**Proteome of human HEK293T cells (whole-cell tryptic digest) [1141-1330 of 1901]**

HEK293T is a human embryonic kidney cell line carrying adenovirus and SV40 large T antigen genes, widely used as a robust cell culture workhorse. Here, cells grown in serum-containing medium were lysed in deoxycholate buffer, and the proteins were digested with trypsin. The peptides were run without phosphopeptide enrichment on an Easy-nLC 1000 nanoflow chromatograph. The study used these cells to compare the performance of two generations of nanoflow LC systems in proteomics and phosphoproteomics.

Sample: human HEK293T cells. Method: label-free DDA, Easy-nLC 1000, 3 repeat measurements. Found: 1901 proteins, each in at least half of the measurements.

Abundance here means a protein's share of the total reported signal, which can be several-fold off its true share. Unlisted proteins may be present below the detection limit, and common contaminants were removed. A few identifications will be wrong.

1141. WDR44 – WD repeat-containing protein 44 [Q5JSH3] [58 ppm]
1142. HNRNPH2 – Heterogeneous nuclear ribonucleoprotein H2 [P55795] [57 ppm, seen in 2 of 3]
1143. ESYT1 – Extended synaptotagmin-1 [Q9BSJ8] [57 ppm]
1144. NCBP1 – Nuclear cap-binding protein subunit 1 [Q09161] [57 ppm]
1145. IDH1 – Isocitrate dehydrogenase [NADP] cytoplasmic [O75874] [57 ppm]
1146. LRRFIP1 – Leucine-rich repeat flightless-interacting protein 1 [Q32MZ4] [57 ppm]
1147. TECR – Very-long-chain enoyl-CoA reductase [Q9NZ01] [57 ppm, seen in 2 of 3]
1148. PGM2 – Phosphopentomutase [Q96G03] [56 ppm]
1149. RFC3 – Replication factor C subunit 3 [P40938] [56 ppm]
1150. UBE2E1 – Ubiquitin-conjugating enzyme E2 E1 [P51965] [56 ppm]
1151. TTC1 – Tetratricopeptide repeat protein 1 [Q99614] [56 ppm]
1152. TPD52 – Tumor protein D52 [P55327] [56 ppm]
1153. RAE1 – mRNA export factor RAE1 [P78406] [56 ppm]
1154. EBNA1BP2 – Probable rRNA-processing protein EBP2 [Q99848] [56 ppm]
1155. EIF3J – Eukaryotic translation initiation factor 3 subunit J [O75822] [56 ppm, seen in 2 of 3]
1156. COPZ1 – Coatomer subunit zeta-1 [P61923] [55 ppm]
1157. NOC2L – Nucleolar complex protein 2 homolog [Q9Y3T9] [55 ppm]
1158. UBE2T – Ubiquitin-conjugating enzyme E2 T [Q9NPD8] [55 ppm]
1159. RRP1 – Ribosomal RNA processing protein 1 homolog A [P56182] [55 ppm]
1160. NUP54 – Nucleoporin p54 [Q7Z3B4] [55 ppm]
1161. DHCR24 – Delta(24)-sterol reductase [Q15392] [55 ppm]
1162. MAD2L1 – Mitotic spindle assembly checkpoint protein MAD2A [Q13257] [55 ppm]
1163. FAM98A – Protein FAM98A [Q8NCA5] [55 ppm]
1164. NHP2 – H/ACA ribonucleoprotein complex subunit 2 [Q9NX24] [55 ppm]
1165. NOC3L – Nucleolar complex protein 3 homolog [Q8WTT2] [55 ppm]
1166. USP10 – Ubiquitin carboxyl-terminal hydrolase 10 [Q14694] [55 ppm]
1167. AK4 – Adenylate kinase 4, mitochondrial [P27144] [55 ppm]
1168. PITPNB – Phosphatidylinositol transfer protein beta isoform [P48739] [54 ppm]
1169. DDX27 – Probable ATP-dependent RNA helicase DDX27 [Q96GQ7] [54 ppm]
1170. SYAP1 – Synapse-associated protein 1 [Q96A49] [54 ppm]
1171. COPS3 – COP9 signalosome complex subunit 3 [Q9UNS2] [54 ppm]
1172. HELLS – Lymphoid-specific helicase [Q9NRZ9] [54 ppm]
1173. PCYOX1 – Prenylcysteine oxidase 1 [Q9UHG3] [54 ppm]
1174. NTMT1 – N-terminal Xaa-Pro-Lys N-methyltransferase 1 [Q9BV86] [54 ppm]
1175. PFDN1 – Prefoldin subunit 1 [O60925] [54 ppm]
1176. TPP2 – Tripeptidyl-peptidase 2 [P29144] [53 ppm]
1177. SAFB2 – Scaffold attachment factor B2 [Q14151] [53 ppm, seen in 2 of 3]
1178. DNAJB11 – DnaJ homolog subfamily B member 11 [Q9UBS4] [53 ppm]
1179. PDS5A – Sister chromatid cohesion protein PDS5 homolog A [Q29RF7] [53 ppm]
1180. GATD3 – Glutamine amidotransferase-like class 1 domain-containing protein 3, mitochondrial [P0DPI2] [52 ppm]
1181. GCSH – Glycine cleavage system H protein, mitochondrial [P23434] [52 ppm]
1182. PLRG1 – Pleiotropic regulator 1 [O43660] [52 ppm]
1183. CNOT1 – CCR4-NOT transcription complex subunit 1 [A5YKK6] [52 ppm]
1184. USP9X – Ubiquitin carboxyl-terminal hydrolase 9X [Q93008] [52 ppm]
1185. GNAS – Guanine nucleotide-binding protein G(s) subunit alpha isoforms short [P63092] [52 ppm]
1186. KIF11 – Kinesin-like protein KIF11 [P52732] [52 ppm]
1187. CLINT1 – Clathrin interactor 1 [Q14677] [52 ppm]
1188. RBM10 – RNA-binding protein 10 [P98175] [52 ppm]
1189. BLMH – Bleomycin hydrolase [Q13867] [52 ppm]
1190. SERPINB6 – Serpin B6 [P35237] [52 ppm]
1191. FTSJ3 – pre-rRNA 2'-O-ribose RNA methyltransferase FTSJ3 [Q8IY81] [52 ppm]
1192. CBFB – Core-binding factor subunit beta [Q13951] [52 ppm]
1193. NOP14 – Nucleolar protein 14 [P78316] [52 ppm]
1194. CYFIP1 – Cytoplasmic FMR1-interacting protein 1 [Q7L576] [52 ppm]
1195. NDUFB9 – NADH dehydrogenase [ubiquinone] 1 beta subcomplex subunit 9 [Q9Y6M9] [52 ppm]
1196. NVL – Nuclear valosin-containing protein-like [O15381] [52 ppm]
1197. PSMA2 – Proteasome subunit alpha type-2 [P25787] [51 ppm]
1198. SLC25A10 – Mitochondrial dicarboxylate carrier [Q9UBX3] [51 ppm]
1199. RNPS1 – RNA-binding protein with serine-rich domain 1 [Q15287] [51 ppm, seen in 2 of 3]
1200. MRPS9 – Small ribosomal subunit protein uS9m [P82933] [51 ppm]
1201. TSPAN6 – Tetraspanin-6 [O43657] [51 ppm]
1202. CPSF7 – Cleavage and polyadenylation specificity factor subunit 7 [Q8N684] [51 ppm]
1203. BCAS2 – Pre-mRNA-splicing factor SPF27 [O75934] [51 ppm]
1204. SNX5 – Sorting nexin-5 [Q9Y5X3] [51 ppm]
1205. CAPZA2 – F-actin-capping protein subunit alpha-2 [P47755] [50 ppm]
1206. CHTOP – Chromatin target of PRMT1 protein [Q9Y3Y2] [50 ppm]
1207. CISD2 – CDGSH iron-sulfur domain-containing protein 2 [Q8N5K1] [50 ppm]
1208. WDR43 – WD repeat-containing protein 43 [Q15061] [50 ppm]
1209. LARP7 – La-related protein 7 [Q4G0J3] [50 ppm]
1210. EMG1 – Ribosomal RNA small subunit methyltransferase NEP1 [Q92979] [49 ppm, seen in 2 of 3]
1211. CD2BP2 – CD2 antigen cytoplasmic tail-binding protein 2 [O95400] [49 ppm]
1212. CLPTM1 – Putative lipid scramblase CLPTM1 [O96005] [49 ppm, seen in 2 of 3]
1213. VRK1 – Serine/threonine-protein kinase VRK1 [Q99986] [49 ppm]
1214. RAVER1 – Ribonucleoprotein PTB-binding 1 [Q8IY67] [49 ppm]
1215. PRRC2C – Protein PRRC2C [Q9Y520] [49 ppm]
1216. NUP160 – Nuclear pore complex protein Nup160 [Q12769] [49 ppm]
1217. WDR36 – WD repeat-containing protein 36 [Q8NI36] [49 ppm]
1218. SAE1 – SUMO-activating enzyme subunit 1 [Q9UBE0] [49 ppm]
1219. EIF1/EIF1B – Eukaryotic translation initiation factor 1 [P41567] [49 ppm]
1220. EMC2 – ER membrane protein complex subunit 2 [Q15006] [49 ppm]
1221. NUFIP2 – FMR1-interacting protein NUFIP2 [Q7Z417] [48 ppm]
1222. CBX5 – Chromobox protein homolog 5 [P45973] [48 ppm]
1223. PC – Pyruvate carboxylase, mitochondrial [P11498] [48 ppm]
1224. CLPP – ATP-dependent Clp protease proteolytic subunit, mitochondrial [Q16740] [48 ppm, seen in 2 of 3]
1225. BRD2 – Bromodomain-containing protein 2 [P25440] [48 ppm]
1226. TUBG1/TUBG2 – Tubulin gamma-1 chain [P23258] [47 ppm, seen in 2 of 3]
1227. LMAN1 – Protein ERGIC-53 [P49257] [47 ppm]
1228. SUPT6H – Transcription elongation factor SPT6 [Q7KZ85] [47 ppm]
1229. SRSF5 – Serine/arginine-rich splicing factor 5 [Q13243] [47 ppm]
1230. TXLNG – Gamma-taxilin [Q9NUQ3] [47 ppm]
1231. WDR5 – WD repeat-containing protein 5 [P61964] [47 ppm]
1232. STT3B – Dolichyl-diphosphooligosaccharide--protein glycosyltransferase subunit STT3B [Q8TCJ2] [47 ppm]
1233. THOC2 – THO complex subunit 2 [Q8NI27] [47 ppm]
1234. ERLIN2/ERLIN1 – Erlin-2 [O94905] [47 ppm, seen in 2 of 3]
1235. DIAPH1 – Protein diaphanous homolog 1 [O60610] [46 ppm]
1236. QTRT1 – Queuine tRNA-ribosyltransferase catalytic subunit 1 [Q9BXR0] [46 ppm]
1237. ELOC – Elongin-C [Q15369] [46 ppm]
1238. MAGED2 – Melanoma-associated antigen D2 [Q9UNF1] [46 ppm]
1239. MRPS18B – Small ribosomal subunit protein mS40 [Q9Y676] [46 ppm]
1240. CTBP2 – C-terminal-binding protein 2 [P56545] [46 ppm, seen in 2 of 3]
1241. AASDHPPT – L-aminoadipate-semialdehyde dehydrogenase-phosphopantetheinyl transferase [Q9NRN7] [46 ppm]
1242. PRPF31 – U4/U6 small nuclear ribonucleoprotein Prp31 [Q8WWY3] [46 ppm]
1243. MID1 – E3 ubiquitin-protein ligase Midline-1 [O15344] [46 ppm]
1244. MPST – 3-mercaptopyruvate sulfurtransferase [P25325] [46 ppm]
1245. EMC4 – ER membrane protein complex subunit 4 [Q5J8M3] [46 ppm]
1246. EIF3H – Eukaryotic translation initiation factor 3 subunit H [O15372] [46 ppm]
1247. MRPL49 – Large ribosomal subunit protein mL49 [Q13405] [45 ppm]
1248. GRWD1 – Glutamate-rich WD repeat-containing protein 1 [Q9BQ67] [45 ppm]
1249. NDUFA2 – NADH dehydrogenase [ubiquinone] 1 alpha subcomplex subunit 2 [O43678] [45 ppm]
1250. GINS1 – DNA replication complex GINS protein PSF1 [Q14691] [45 ppm]
1251. COPE – Coatomer subunit epsilon [O14579] [45 ppm]
1252. GCLM – Glutamate--cysteine ligase regulatory subunit [P48507] [45 ppm]
1253. EMC1 – ER membrane protein complex subunit 1 [Q8N766] [45 ppm]
1254. CCAR1 – Cell division cycle and apoptosis regulator protein 1 [Q8IX12] [45 ppm]
1255. PGP – Glycerol-3-phosphate phosphatase [A6NDG6] [45 ppm, seen in 2 of 3]
1256. RBM28 – RNA-binding protein 28 [Q9NW13] [44 ppm]
1257. PEPD – Xaa-Pro dipeptidase [P12955] [44 ppm]
1258. BAG6 – Large proline-rich protein BAG6 [P46379] [44 ppm]
1259. AKR7A2 – Aflatoxin B1 aldehyde reductase member 2 [O43488] [44 ppm]
1260. DSG2 – Desmoglein-2 [Q14126] [44 ppm]
1261. SLC25A1 – Tricarboxylate transport protein, mitochondrial [P53007] [44 ppm]
1262. CMPK1 – UMP-CMP kinase [P30085] [44 ppm, seen in 2 of 3]
1263. ABCD3 – ATP-binding cassette sub-family D member 3 [P28288] [44 ppm]
1264. PPP1R8 – Nuclear inhibitor of protein phosphatase 1 [Q12972] [44 ppm]
1265. STX12 – Syntaxin-12 [Q86Y82] [44 ppm]
1266. MTHFD1L – Monofunctional C1-tetrahydrofolate synthase, mitochondrial [Q6UB35] [44 ppm]
1267. CENPV – Centromere protein V [Q7Z7K6] [44 ppm]
1268. MAPK3 – Mitogen-activated protein kinase 3 [P27361] [43 ppm]
1269. TMED4 – Transmembrane emp24 domain-containing protein 4 [Q7Z7H5] [43 ppm]
1270. UROD – Uroporphyrinogen decarboxylase [P06132] [43 ppm]
1271. PTPA – Serine/threonine-protein phosphatase 2A activator [Q15257] [43 ppm]
1272. MDC1 – Mediator of DNA damage checkpoint protein 1 [Q14676] [43 ppm]
1273. PPA2 – Inorganic pyrophosphatase 2, mitochondrial [Q9H2U2] [43 ppm]
1274. UGDH – UDP-glucose 6-dehydrogenase [O60701] [43 ppm]
1275. NHERF1 – Na(+)/H(+) exchange regulatory cofactor NHE-RF1 [O14745] [43 ppm]
1276. USP7 – Ubiquitin carboxyl-terminal hydrolase 7 [Q93009] [43 ppm]
1277. MACROH2A2 – Core histone macro-H2A.2 [Q9P0M6] [43 ppm]
1278. AIP – AH receptor-interacting protein [O00170] [43 ppm]
1279. S100A10 – Protein S100-A10 [P60903] [43 ppm]
1280. HGS – Hepatocyte growth factor-regulated tyrosine kinase substrate [O14964] [43 ppm]
1281. ILKAP – Integrin-linked kinase-associated serine/threonine phosphatase 2C [Q9H0C8] [42 ppm]
1282. PNPO – Pyridoxine-5'-phosphate oxidase [Q9NVS9] [42 ppm]
1283. CYP51A1 – Lanosterol 14-alpha demethylase [Q16850] [42 ppm]
1284. POR – NADPH--cytochrome P450 reductase [P16435] [42 ppm]
1285. SLC25A22 – Mitochondrial glutamate carrier 1 [Q9H936] [42 ppm]
1286. ATP2B1 – Plasma membrane calcium-transporting ATPase 1 [P20020] [42 ppm]
1287. BPNT1 – 3'(2'),5'-bisphosphate nucleotidase 1 [O95861] [42 ppm]
1288. TMA7 – Translation machinery-associated protein 7 [Q9Y2S6] [42 ppm]
1289. PSMB7 – Proteasome subunit beta type-7 [Q99436] [42 ppm]
1290. NAA25 – N-alpha-acetyltransferase 25, NatB auxiliary subunit [Q14CX7] [42 ppm]
1291. PSPH – Phosphoserine phosphatase [P78330] [42 ppm]
1292. SMARCE1 – SWI/SNF-related matrix-associated actin-dependent regulator of chromatin subfamily E member 1 [Q969G3] [42 ppm]
1293. FAR1 – Fatty acyl-CoA reductase 1 [Q8WVX9] [42 ppm]
1294. PPP2R5C/PPP2R5D – Serine/threonine-protein phosphatase 2A 56 kDa regulatory subunit gamma isoform [Q13362] [42 ppm, seen in 2 of 3]
1295. LSM12 – Protein LSM12 [Q3MHD2] [42 ppm]
1296. NIP7 – 60S ribosome subunit biogenesis protein NIP7 homolog [Q9Y221] [42 ppm]
1297. MRPS31 – Small ribosomal subunit protein mS31 [Q92665] [42 ppm]
1298. SRSF10 – Serine/arginine-rich splicing factor 10 [O75494] [42 ppm]
1299. AARS2 – Alanine--tRNA ligase, mitochondrial [Q5JTZ9] [42 ppm]
1300. RFC1 – Replication factor C subunit 1 [P35251] [42 ppm]
1301. WDR82 – WD repeat-containing protein 82 [Q6UXN9] [42 ppm]
1302. HIBADH – 3-hydroxyisobutyrate dehydrogenase, mitochondrial [P31937] [41 ppm]
1303. RNF114 – E3 ubiquitin-protein ligase RNF114 [Q9Y508] [41 ppm]
1304. RABGGTB – Geranylgeranyl transferase type-2 subunit beta [P53611] [41 ppm]
1305. EDC4 – Enhancer of mRNA-decapping protein 4 [Q6P2E9] [41 ppm]
1306. ELP1 – Elongator complex protein 1 [O95163] [41 ppm]
1307. CPOX – Oxygen-dependent coproporphyrinogen-III oxidase, mitochondrial [P36551] [41 ppm]
1308. ISYNA1 – Inositol-3-phosphate synthase 1 [Q9NPH2] [41 ppm]
1309. MRPL37 – Large ribosomal subunit protein mL37 [Q9BZE1] [41 ppm]
1310. TIPRL – TIP41-like protein [O75663] [41 ppm]
1311. RRP15 – RRP15-like protein [Q9Y3B9] [41 ppm]
1312. PLOD1 – Procollagen-lysine,2-oxoglutarate 5-dioxygenase 1 [Q02809] [41 ppm]
1313. P3H1 – Prolyl 3-hydroxylase 1 [Q32P28] [41 ppm]
1314. NUP37 – Nucleoporin Nup37 [Q8NFH4] [41 ppm]
1315. AAMP – Angio-associated migratory cell protein [Q13685] [41 ppm]
1316. UTP14A – U3 small nucleolar RNA-associated protein 14 homolog A [Q9BVJ6] [41 ppm]
1317. PIH1D1 – PIH1 domain-containing protein 1 [Q9NWS0] [40 ppm]
1318. GINS3 – DNA replication complex GINS protein PSF3 [Q9BRX5] [40 ppm]
1319. PPP6C – Serine/threonine-protein phosphatase 6 catalytic subunit [O00743] [40 ppm]
1320. SEH1L – Nucleoporin SEH1 [Q96EE3] [40 ppm]
1321. MRTO4 – mRNA turnover protein 4 homolog [Q9UKD2] [40 ppm]
1322. POLR1A – DNA-directed RNA polymerase I subunit RPA1 [O95602] [40 ppm]
1323. BROX – BRO1 domain-containing protein BROX [Q5VW32] [40 ppm]
1324. FAM162A – Protein FAM162A [Q96A26] [40 ppm]
1325. IDE – Insulin-degrading enzyme [P14735] [40 ppm]
1326. ARMT1 – Damage-control phosphatase ARMT1 [Q9H993] [40 ppm]
1327. USP14 – Ubiquitin carboxyl-terminal hydrolase 14 [P54578] [40 ppm]
1328. POLR2A – DNA-directed RNA polymerase II subunit RPB1 [P24928] [40 ppm]
1329. SART1 – U4/U6.U5 tri-snRNP-associated protein 1 [O43290] [40 ppm]
1330. DYNC1LI2 – Cytoplasmic dynein 1 light intermediate chain 2 [O43237] [40 ppm]